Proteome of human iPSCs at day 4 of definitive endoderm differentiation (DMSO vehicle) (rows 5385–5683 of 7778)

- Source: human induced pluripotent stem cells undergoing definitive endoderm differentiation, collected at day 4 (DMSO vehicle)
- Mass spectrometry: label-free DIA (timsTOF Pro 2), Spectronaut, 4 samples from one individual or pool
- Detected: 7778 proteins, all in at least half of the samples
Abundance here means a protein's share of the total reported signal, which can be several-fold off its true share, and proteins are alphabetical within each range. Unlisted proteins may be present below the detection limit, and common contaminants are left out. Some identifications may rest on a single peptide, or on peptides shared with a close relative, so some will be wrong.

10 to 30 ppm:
- ABHD13
- ACOT11
- ACTR6
- ACTR8
- AEBP1
- AKR1C3
- AKT2
- ALMS1
- ALS2
- ANAPC16
- AP4M1
- AP5Z1
- ARHGAP32
- ARHGAP4
- ARHGEF11
- BARD1
- BECN1
- BLOC1S1
- BLTP2
- C17orf75
- C19orf53
- C2CD4C
- C2CD5
- CAAP1
- CABP5
- CAMK2G
- CAMSAP1
- CARNMT1
- CASC3
- CCDC85C
- CD59
- CD9
- CDK12
- CDK13
- CENPC
- CEP170B
- CHAF1A
- CHD2
- CHN1
- CNEP1R1
- CNOT6
- COBL
- COL1A2
- COMMD7
- COQ3
- COX15
- CRB2
- CRIP1
- CRLS1
- CTDNEP1
- CTSH
- CYP20A1
- DAG1
- DCAF11
- DDB2
- DDHD2
- DDX51
- DHX35
- DIP2A
- DMXL1
- DNMBP
- DTL
- DUSP6
- DYNC2H1
- EDIL3
- EEF2K
- EEPD1
- ELOVL4
- EML3
- ENPP1
- ENTPD4
- ENTPD6
- ESRRG
- EVL
- EXT2
- FAM114A2
- FAM210A
- FAM221A
- FANCL
- FARS2
- FBLN2
- FBXO28
- FBXO44
- FGD4
- FKBPL
- FLVCR1
- FLYWCH2
- FN3KRP
- FNIP2
- FOXK2
- FPGS
- FRAS1
- FUT11
- FZD2
- GABARAPL2
- GATA3
- GCC1
- GCHFR
- GDE1
- GEMIN8
- GGPS1
- GOLT1B
- GPCPD1
- GPR107
- GPS2
- GTF2A2
- GTF2H3
- GTPBP2
- H2BC14
- HACL1
- HDAC3
- HELZ
- HEXIM1
- HMGCL
- HOMER3
- IFT172
- INPP5K
- INTS14
- INTS5
- JAGN1
- JMY
- KIF16B
- KIF20A
- KIT
- LAMTOR5
- LANCL2
- LCP1
- LENG1
- LIMD1
- LMO4
- LNPEP
- LRIG3
- LRRC14
- LRRC74A
- MCAM
- MECP2
- METTL17
- MFSD3
- MGRN1
- MICOS10
- MIDEAS
- MIS18A
- MLX
- MME
- MMS22L
- MRFAP1
- MRM3
- MRPL33
- MRPL35
- MSRB2
- MT-ND5
- MT2A
- MTERF3
- MTG1
- MTHFR
- MTMR9
- MTRR
- MYOF
- N4BP1
- NATD1
- NAV1
- NDRG4
- NDUFA10
- NDUFAF5
- NENF
- NEO1
- NFS1
- NGLY1
- NIBAN1
- NOL8
- NPEPL1
- OSGEPL1
- PAN2
- PARVB
- PCBD2
- PCYOX1L
- PDCD2
- PDRG1
- PDXK
- PGM5
- PHF21A
- PIGO
- PIK3C2B
- PIP4P1
- PISD
- PLCL1
- PLXNA2
- PNPO
- POLR3G
- POM121
- PPL
- PPP4R3A
- PPP6R1
- PREB
- PRKCQ
- PRMT6
- PRPF39
- PRR3
- PTGIS
- PTPRG
- PTPRK
- QSER1
- RAB9A
- RABGAP1L
- RAPGEF1
- RBBP8
- RBBP9
- RBCK1
- RELA
- RETSAT
- RHBDD3
- RNF14
- RNF34
- RNF5
- RPAP2
- RSRC1
- SENP7
- SERF2
- SFT2D3
- SGF29
- SHROOM2
- SIRT2
- SKP2
- SLC25A29
- SLC38A5
- SLC4A2
- SLX9
- SMAD5
- SMG1
- SMG5
- SMIM12
- SMO
- SNCB
- SORBS3
- SPC24
- SRCAP
- STX18
- STXBP4
- SUDS3
- SULT1C2
- SUN1
- SUOX
- SUV39H1
- SYNRG
- TAB2
- TACO1
- TAF9
- TAMM41
- TAOK2
- TARBP1
- TBC1D10B
- TCTN3
- TECPR2
- TEFM
- TET1
- TFAP4
- TFPT
- THAP12
- THEM6
- TIMM21
- TLE5
- TMEM50A
- TMPPE
- TNKS
- TRAF3IP1
- TRAF6
- TRAPPC11
- TRPC4AP
- TSC2
- TSEN15
- TSPAN6
- TSPYL1
- TTC38
- TTC5
- UACA
- UBE2J2
- UBOX5
- URI1
- USF1
- UST
- VPS26C
- VTI1B
- WDR24
- WDR89
- YAF2
- YIF1A
- ZBTB3
- ZBTB44
- ZER1
- ZNF121
- ZNF185
- ZNF281
- ZNF292
- ZNF318
- ZNF483
- ZNF649
- ZNF66
- ZNF865
- ZNHIT6